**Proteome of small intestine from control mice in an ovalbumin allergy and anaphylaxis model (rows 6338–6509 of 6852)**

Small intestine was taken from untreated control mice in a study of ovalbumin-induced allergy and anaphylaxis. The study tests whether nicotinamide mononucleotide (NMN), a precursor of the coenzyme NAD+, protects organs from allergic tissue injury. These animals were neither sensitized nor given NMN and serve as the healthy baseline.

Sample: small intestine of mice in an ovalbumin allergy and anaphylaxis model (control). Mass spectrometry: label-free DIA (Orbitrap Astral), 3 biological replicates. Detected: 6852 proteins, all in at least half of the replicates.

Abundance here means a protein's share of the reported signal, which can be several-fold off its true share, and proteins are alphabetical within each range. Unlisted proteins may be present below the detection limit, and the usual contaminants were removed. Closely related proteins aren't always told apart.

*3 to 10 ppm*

  Abca9
  Adat3
  Alg6
  Arhgap30
  Arhgap35
  Armcx3
  Arnt
  Atl1
  Atp11c
  Atxn1
  Aurkb
  B3gat3
  Bfar
  Bloc1s6
  Borcs7
  C2cd2
  Ca6
  Cadps
  Ccm2
  Cd14
  Cd180
  Cd274
  Cdk13
  Cox16
  Creb3l3
  Crebbp
  Crispld2
  Cttnbp2nl
  Cyp2c37
  Dab2
  Dapp1
  Dck
  Ddx28
  Ddx55
  Ddx56
  Desi2
  Dhdds
  Dhrsx
  Dnajb14
  Dnajc15
  Dok1
  Entpd8
  Ep400
  Epn2
  Fam241a
  Fbh1
  Fbxo2
  Fbxo30
  Fez2
  Fgd2
  Frem2
  Gata4
  Gatad2b
  Gba2
  Gch1
  Gga2
  Gga3
  Gimap8
  Grap2
  Grk5
  Gskip
  Gtpbp3
  Hace1
  Hmgn5
  Icmt
  Igfbp3
  Isoc2b
  Itpkc
  Kdm3a
  Kdm6a
  Kif23
  Klc2
  Lrrc41
  Lsamp
  Ltbp1
  Map3k5
  Marchf6
  Med11
  Mettl15
  Mitd1
  Mob3a
  Mpo
  Mppe1
  Mpv17l2
  Ms4a1
  Mterf2
  Mto1
  Mxra7
  Ndor1
  Nfkbia
  Nr1i2
  Nsmce1
  Nudt18
  Orc5
  P01660 (Ig kappa chain V-III region PC 3741/TEPC 111)
  P01750 (Ig heavy chain V region 102)
  P01881 (Ig delta chain C region secreted form)
  Paip2
  Paxip1
  Pde4d
  Penk
  Pex11a
  Pglyrp2
  Phf2
  Phf24
  Phip
  Piezo1
  Pikfyve
  Pip5k1c
  Pitpnm1
  Pla2g7
  Pld2
  Plekho2
  Plscr3
  Pole
  Polg
  Pop7
  Pou2f1
  Ppan
  Ptbp2
  Ptpn7
  Ptprn
  Q9D9H8 (Mitochondrial protein C2orf69 homolog)
  Rab13
  Rabepk
  Rapgef2
  Rb1
  Rbm45
  Rcbtb2
  Reck
  Rhbdf1
  Rnf170
  Rtkn
  Safb2
  Sdad1
  Slc23a1
  Slc25a16
  Slc41a3
  Slc5a4a
  Slc9a6
  Smad3
  Sowahc
  Spats2
  Stard3
  Stk11
  Syf2
  Syne3
  Taf8
  Tbc1d20
  Tent2
  Terf2ip
  Thada
  Thbs3
  Thbs4
  Tjap1
  Tmem63a
  Tnfrsf11a
  Traf6
  Trpc4ap
  Ube2s
  Ugt2b17
  Unc13d
  Usp30
  Uxs1
  Vamp4
  Wac
  Washc3
  Wdr89
  Xpc
  Ydjc
  Yrdc
  Zfand6